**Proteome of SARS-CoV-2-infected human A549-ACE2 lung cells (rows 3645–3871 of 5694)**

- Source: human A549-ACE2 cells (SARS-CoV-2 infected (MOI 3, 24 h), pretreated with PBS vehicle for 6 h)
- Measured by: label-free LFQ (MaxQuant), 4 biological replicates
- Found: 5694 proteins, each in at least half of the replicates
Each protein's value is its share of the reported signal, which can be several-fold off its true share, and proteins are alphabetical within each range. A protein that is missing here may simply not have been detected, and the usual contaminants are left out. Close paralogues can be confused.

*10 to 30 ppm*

| gene | accession | name |
| --- | --- | --- |
| ABT1 | Q9ULW3 | Activator of basal transcription 1 |
| ACVR1 | Q04771 | Activin receptor type-1 |
| ACYP1 | P07311 | Acylphosphatase-1 |
| ADGRG1 | Q9Y653 | Adhesion G-protein coupled receptor G1 |
| AGFG2 | O95081 | Arf-GAP domain and FG repeat-containing protein 2 |
| ALDH6A1 | Q02252 | Methylmalonate-semialdehyde/malonate-semialdehyde dehydrogenase [acylating], mitochondrial |
| ANKRD28 | O15084 | Serine/threonine-protein phosphatase 6 regulatory ankyrin repeat subunit A |
| ANKRD52 | Q8NB46 | Serine/threonine-protein phosphatase 6 regulatory ankyrin repeat subunit C |
| ANKRD54 | Q6NXT1 | Ankyrin repeat domain-containing protein 54 |
| ANXA13 | P27216 | Annexin A13 |
| ARFGAP3 | Q9NP61 | ADP-ribosylation factor GTPase-activating protein 3 |
| ARFGEF2 | Q9Y6D5 | Brefeldin A-inhibited guanine nucleotide-exchange protein 2 |
| ARFGEF3 | Q5TH69 | Brefeldin A-inhibited guanine nucleotide-exchange protein 3 |
| ARK2N | Q96B23 | Protein ARK2N |
| ARLN | Q8WVX3 | Sarcoplasmic/endoplasmic reticulum calcium ATPase regulator ARLN |
| ASAH1 | Q13510 | Acid ceramidase |
| ATP6AP2 | O75787 | Renin receptor |
| AXL | P30530 | Tyrosine-protein kinase receptor UFO |
| BABAM1 | Q9NWV8 | BRISC and BRCA1-A complex member 1 |
| BAG1 | Q99933 | BAG family molecular chaperone regulator 1 |
| BICD2 | Q8TD16 | Protein bicaudal D homolog 2 |
| BNIP2/ATCAY | Q12982 | BCL2/adenovirus E1B 19 kDa protein-interacting protein 2 |
| BNIP3L | O60238 | BCL2/adenovirus E1B 19 kDa protein-interacting protein 3-like |
| BRD2 | P25440 | Bromodomain-containing protein 2 |
| C11orf98 | E9PRG8 | Uncharacterized protein C11orf98 |
| C19orf25 | Q9UFG5 | UPF0449 protein C19orf25 |
| CARNMT1 | Q8N4J0 | Carnosine N-methyltransferase |
| CASK | O14936 | Peripheral plasma membrane protein CASK |
| CBFB | Q13951 | Core-binding factor subunit beta |
| CC2D1B | Q5T0F9 | Coiled-coil and C2 domain-containing protein 1B |
| CCPG1 | Q9ULG6 | Cell cycle progression protein 1 |
| CD276 | Q5ZPR3 | CD276 antigen |
| CDCA5 | Q96FF9 | Sororin |
| CDK4 | P11802 | Cyclin-dependent kinase 4 |
| CDK6 | Q00534 | Cyclin-dependent kinase 6 |
| CHMP6 | Q96FZ7 | Charged multivesicular body protein 6 |
| CIAO2A | Q9H5X1 | Cytosolic iron-sulfur assembly component 2A |
| CLCC1 | Q96S66 | Chloride channel CLIC-like protein 1 |
| CLGN | O14967 | Calmegin |
| CNOT11 | Q9UKZ1 | CCR4-NOT transcription complex subunit 11 |
| CNOT7 | Q9UIV1 | CCR4-NOT transcription complex subunit 7 |
| COPS7B | Q9H9Q2 | COP9 signalosome complex subunit 7b |
| COQ6 | Q9Y2Z9 | Ubiquinone biosynthesis monooxygenase COQ6, mitochondrial |
| CPT2 | P23786 | Carnitine O-palmitoyltransferase 2, mitochondrial |
| CTSZ | Q9UBR2 | Cathepsin Z |
| DAGLB | Q8NCG7 | Diacylglycerol lipase-beta |
| DCP1A | Q9NPI6 | mRNA-decapping enzyme 1A |
| DCTD | P32321 | Deoxycytidylate deaminase |
| DCXR | Q7Z4W1 | L-xylulose reductase |
| DDI2 | Q5TDH0 | Protein DDI1 homolog 2 |
| DDX41 | Q9UJV9 | Probable ATP-dependent RNA helicase DDX41 |
| DDX51 | Q8N8A6 | ATP-dependent RNA helicase DDX51 |
| DHODH | Q02127 | Dihydroorotate dehydrogenase (quinone), mitochondrial |
| DMXL1 | Q9Y485 | DmX-like protein 1 |
| DNAJC1 | Q96KC8 | DnaJ homolog subfamily C member 1 |
| DOCK7 | Q96N67 | Dedicator of cytokinesis protein 7 |
| DPYSL3 | Q14195 | Dihydropyrimidinase-related protein 3 |
| EED | O75530 | Polycomb protein EED |
| ELMOD2 | Q8IZ81 | ELMO domain-containing protein 2 |
| ENDOD1 | O94919 | Endonuclease domain-containing 1 protein |
| ENOSF1 | Q7L5Y1 | Mitochondrial enolase superfamily member 1 |
| EPDR1 | Q9UM22 | Mammalian ependymin-related protein 1 |
| EPHB2 | P29323 | Ephrin type-B receptor 2 |
| ERC1 | Q8IUD2 | ELKS/Rab6-interacting/CAST family member 1 |
| ERG28 | Q9UKR5 | Ergosterol biosynthetic protein 28 homolog |
| ETNK1 | Q9HBU6 | Ethanolamine kinase 1 |
| EXOC1 | Q9NV70 | Exocyst complex component 1 |
| EXOC8 | Q8IYI6 | Exocyst complex component 8 |
| FADD | Q13158 | FAS-associated death domain protein |
| FAM91A1 | Q658Y4 | Protein FAM91A1 |
| FBXO7 | Q9Y3I1 | F-box only protein 7 |
| FNBP1L | Q5T0N5 | Formin-binding protein 1-like |
| FYCO1 | Q9BQS8 | FYVE and coiled-coil domain-containing protein 1 |
| GABPA | Q06546 | GA-binding protein alpha chain |
| GARRE1 | O15063 | Granule associated Rac and RHOG effector protein 1 |
| GATD1 | Q8NB37 | Glutamine amidotransferase-like class 1 domain-containing protein 1 |
| GDAP1 | Q8TB36 | Ganglioside-induced differentiation-associated protein 1 |
| GIT2 | Q14161 | ARF GTPase-activating protein GIT2 |
| GMDS | O60547 | GDP-mannose 4,6 dehydratase |
| GNB4 | Q9HAV0 | Guanine nucleotide-binding protein subunit beta-4 |
| GOLM2 | Q6P4E1 | Protein GOLM2 |
| GSDME | O60443 | Gasdermin-E |
| GTF3C4 | Q9UKN8 | General transcription factor 3C polypeptide 4 |
| HAVCR1 | Q96D42 | Hepatitis A virus cellular receptor 1 |
| HELLS | Q9NRZ9 | Lymphoid-specific helicase |
| HIKESHI | Q53FT3 | Protein Hikeshi |
| HPS6 | Q86YV9 | BLOC-2 complex member HPS6 |
| IFI35 | P80217 | Interferon-induced 35 kDa protein |
| IFIT5 | Q13325 | Interferon-induced protein with tetratricopeptide repeats 5 |
| IMP4 | Q96G21 | U3 small nucleolar ribonucleoprotein protein IMP4 |
| INIP | Q9NRY2 | SOSS complex subunit C |
| INPPL1 | O15357 | Phosphatidylinositol 3,4,5-trisphosphate 5-phosphatase 2 |
| IQSEC2 | Q5JU85 | IQ motif and SEC7 domain-containing protein 2 |
| IVD | P26440 | Isovaleryl-CoA dehydrogenase, mitochondrial |
| KDM5C | P41229 | Lysine-specific demethylase 5C |
| KIDINS220 | Q9ULH0 | Kinase D-interacting substrate of 220 kDa |
| KIFC3 | Q9BVG8 | Kinesin-like protein KIFC3 |
| KPNA6 | O60684 | Importin subunit alpha-7 |
| KYAT3 | Q6YP21 | Kynurenine--oxoglutarate transaminase 3 |
| LCMT1 | Q9UIC8 | Leucine carboxyl methyltransferase 1 |
| LEMD3 | Q9Y2U8 | Inner nuclear membrane protein Man1 |
| LHFPL2 | Q6ZUX7 | LHFPL tetraspan subfamily member 2 protein |
| LIPA | P38571 | Lysosomal acid lipase/cholesteryl ester hydrolase |
| LNPK | Q9C0E8 | Endoplasmic reticulum junction formation protein lunapark |
| LRP10 | Q7Z4F1 | Low-density lipoprotein receptor-related protein 10 |
| LSR | Q86X29 | Lipolysis-stimulated lipoprotein receptor |
| LTV1 | Q96GA3 | Protein LTV1 homolog |
| MAD1L1 | Q9Y6D9 | Mitotic spindle assembly checkpoint protein MAD1 |
| MAP3K20 | Q9NYL2 | Mitogen-activated protein kinase kinase kinase 20 |
| MAPKAPK3 | Q16644 | MAP kinase-activated protein kinase 3 |
| MBP | P02686 | Myelin basic protein |
| MECP2 | P51608 | Methyl-CpG-binding protein 2 |
| MED15 | Q96RN5 | Mediator of RNA polymerase II transcription subunit 15 |
| MED4 | Q9NPJ6 | Mediator of RNA polymerase II transcription subunit 4 |
| MED9 | Q9NWA0 | Mediator of RNA polymerase II transcription subunit 9 |
| MELTF | P08582 | Melanotransferrin |
| MIS12 | Q9H081 | Protein MIS12 homolog |
| MKRN2 | Q9H000 | E3 ubiquitin-protein ligase makorin-2 |
| MLKL | Q8NB16 | Mixed lineage kinase domain-like protein |
| MORF4L2 | Q15014 | Mortality factor 4-like protein 2 |
| MPDU1 | O75352 | Mannose-P-dolichol utilization defect 1 protein |
| MRPS18A | Q9NVS2 | Large ribosomal subunit protein mL66 |
| MRTFB | Q9ULH7 | Myocardin-related transcription factor B |
| MSRB3 | Q8IXL7 | Methionine-R-sulfoxide reductase B3 |
| MT-ND4 | P03905 | NADH-ubiquinone oxidoreductase chain 4 |
| MTA1 | Q13330 | Metastasis-associated protein MTA1 |
| NADK2 | Q4G0N4 | NAD kinase 2, mitochondrial |
| NAPG | Q99747 | Gamma-soluble NSF attachment protein |
| NDUFB8 | O95169 | NADH dehydrogenase [ubiquinone] 1 beta subcomplex subunit 8, mitochondrial |
| NELFB | Q8WX92 | Negative elongation factor B |
| NELFCD | Q8IXH7 | Negative elongation factor C/D |
| NEMF | O60524 | Ribosome quality control complex subunit NEMF |
| NIPSNAP3A | Q9UFN0 | Protein NipSnap homolog 3A |
| NNT | Q13423 | NAD(P) transhydrogenase, mitochondrial |
| NRSN2 | Q9GZP1 | Neurensin-2 |
| NT5C3B | Q969T7 | 7-methylguanosine phosphate-specific 5'-nucleotidase |
| OARD1 | Q9Y530 | ADP-ribose glycohydrolase OARD1 |
| OAS1 | P00973 | 2'-5'-oligoadenylate synthase 1 |
| OGA | O60502 | Protein O-GlcNAcase |
| ORC2 | Q13416 | Origin recognition complex subunit 2 |
| OSBPL3 | Q9H4L5 | Oxysterol-binding protein-related protein 3 |
| PAK1IP1 | Q9NWT1 | p21-activated protein kinase-interacting protein 1 |
| PALS1 | Q8N3R9 | Protein PALS1 |
| PARD6B | Q9BYG5 | Partitioning defective 6 homolog beta |
| PARP2 | Q9UGN5 | Poly [ADP-ribose] polymerase 2 |
| PARVB | Q9HBI1 | Beta-parvin |
| PAXIP1 | Q6ZW49 | PAX-interacting protein 1 |
| PCF11 | O94913 | Pre-mRNA cleavage complex 2 protein Pcf11 |
| PDE4D | Q08499 | 3',5'-cyclic-AMP phosphodiesterase 4D |
| PDIA5 | Q14554 | Protein disulfide-isomerase A5 |
| PEX14 | O75381 | Peroxisomal membrane protein PEX14 |
| PHLDB2 | Q86SQ0 | Pleckstrin homology-like domain family B member 2 |
| PIGO | Q8TEQ8 | GPI ethanolamine phosphate transferase 3, catalytic subunit |
| PINX1 | Q96BK5 | PIN2/TERF1-interacting telomerase inhibitor 1 |
| PLK1 | P53350 | Serine/threonine-protein kinase PLK1 |
| POLR1F | Q3B726 | DNA-directed RNA polymerase I subunit RPA43 |
| PPCS | Q9HAB8 | Phosphopantothenate--cysteine ligase |
| PPFIA1 | Q13136 | Liprin-alpha-1 |
| PPFIBP1 | Q86W92 | Liprin-beta-1 |
| PPP1R12C | Q9BZL4 | Protein phosphatase 1 regulatory subunit 12C |
| PPT1 | P50897 | Palmitoyl-protein thioesterase 1 |
| PRKAG1 | P54619 | 5'-AMP-activated protein kinase subunit gamma-1 |
| PSMB10 | P40306 | Proteasome subunit beta type-10 |
| PSMB8 | P28062 | Proteasome subunit beta type-8 |
| PUDP | Q08623 | Pseudouridine-5'-phosphatase |
| RAB5A | P20339 | Ras-related protein Rab-5A |
| RAI1 | Q7Z5J4 | Retinoic acid-induced protein 1 |
| RALB | P11234 | Ras-related protein Ral-B |
| RAVER2 | Q9HCJ3 | Ribonucleoprotein PTB-binding 2 |
| RBM34 | P42696 | RNA-binding protein 34 |
| RETREG2 | Q8NC44 | Reticulophagy regulator 2 |
| RIOK2 | Q9BVS4 | Serine/threonine-protein kinase RIO2 |
| RIOX1 | Q9H6W3 | Ribosomal oxygenase 1 |
| RPRD2 | Q5VT52 | Regulation of nuclear pre-mRNA domain-containing protein 2 |
| RPS6KA1 | Q15418 | Ribosomal protein S6 kinase alpha-1 |
| RRAGC/RRAGD | Q9HB90 | Ras-related GTP-binding protein C |
| RTN4IP1 | Q8WWV3 | NAD(P)H oxidoreductase RTN4IP1, mitochondrial |
| SCAF1 | Q9H7N4 | Splicing factor, arginine/serine-rich 19 |
| SDSL | Q96GA7 | Serine dehydratase-like |
| SFT2D3 | Q587I9 | Vesicle transport protein SFT2C |
| SIGMAR1 | Q99720 | Sigma non-opioid intracellular receptor 1 |
| SIRT3 | Q9NTG7 | NAD-dependent protein deacetylase sirtuin-3, mitochondrial |
| SLC23A2 | Q9UGH3 | Solute carrier family 23 member 2 |
| SLC38A9 | Q8NBW4 | Neutral amino acid transporter 9 |
| SLC39A1 | Q9NY26 | Zinc transporter ZIP1 |
| SLC39A6 | Q13433 | Zinc transporter ZIP6 |
| SLC7A7 | Q9UM01 | Y+L amino acid transporter 1 |
| SMARCA2 | P51531 | SWI/SNF-related matrix-associated actin-dependent regulator of chromatin subfamily A member 2 |
| SMG8 | Q8ND04 | Nonsense-mediated mRNA decay factor SMG8 |
| SMIM12 | Q96EX1 | Small integral membrane protein 12 |
| SP1 | P08047 | Transcription factor Sp1 |
| STK4 | Q13043 | Serine/threonine-protein kinase 4 |
| STRA6 | Q9BX79 | Receptor for retinol uptake STRA6 |
| STRIP1 | Q5VSL9 | Striatin-interacting protein 1 |
| TACC3 | Q9Y6A5 | Transforming acidic coiled-coil-containing protein 3 |
| TARBP1 | Q13395 | tRNA (guanosine(18)-2'-O)-methyltransferase TARBP1 |
| TASOR | Q9UK61 | Protein TASOR |
| TERF2IP | Q9NYB0 | Telomeric repeat-binding factor 2-interacting protein 1 |
| THOC7 | Q6I9Y2 | THO complex subunit 7 |
| TIMM17A | Q99595 | Mitochondrial import inner membrane translocase subunit Tim17-A |
| TLE1 | Q04724 | Transducin-like enhancer protein 1 |
| TMEM65 | Q6PI78 | Transmembrane protein 65 |
| TMEM9B | Q9NQ34 | Transmembrane protein 9B |
| TOMM34 | Q15785 | Mitochondrial import receptor subunit TOM34 |
| TOR4A | Q9NXH8 | Torsin-4A |
| TSC22D4 | Q9Y3Q8 | TSC22 domain family protein 4 |
| TSEN15 | Q8WW01 | tRNA-splicing endonuclease subunit Sen15 |
| TTF2 | Q9UNY4 | Transcription termination factor 2 |
| TXNRD2 | Q9NNW7 | Thioredoxin reductase 2, mitochondrial |
| UBE2E2 | Q96LR5 | Ubiquitin-conjugating enzyme E2 E2 |
| UBE3A | Q05086 | Ubiquitin-protein ligase E3A |
| UFSP2 | Q9NUQ7 | Ufm1-specific protease 2 |
| UNC93B1 | Q9H1C4 | Protein unc-93 homolog B1 |
| UPF2 | Q9HAU5 | Regulator of nonsense transcripts 2 |
| USP22 | Q9UPT9 | Ubiquitin carboxyl-terminal hydrolase 22 |
| USP24 | Q9UPU5 | Ubiquitin carboxyl-terminal hydrolase 24 |
| UTP11 | Q9Y3A2 | Probable U3 small nucleolar RNA-associated protein 11 |
| UTP25 | Q68CQ4 | U3 small nucleolar RNA-associated protein 25 homolog |
| WAC | Q9BTA9 | WW domain-containing adapter protein with coiled-coil |
| WDR4 | P57081 | tRNA (guanine-N(7)-)-methyltransferase non-catalytic subunit WDR4 |
| YTHDC2 | Q9H6S0 | 3'-5' RNA helicase YTHDC2 |
| YTHDF1 | Q9BYJ9 | YTH domain-containing family protein 1 |
| ZDHHC5 | Q9C0B5 | Palmitoyltransferase ZDHHC5 |
| ZMYND8 | Q9ULU4 | MYND-type zinc finger-containing chromatin reader ZMYND8 |
| ZNF384 | Q8TF68 | Zinc finger protein 384 |
| ZNF598 | Q86UK7 | E3 ubiquitin-protein ligase ZNF598 |
| ZWILCH | Q9H900 | Protein zwilch homolog |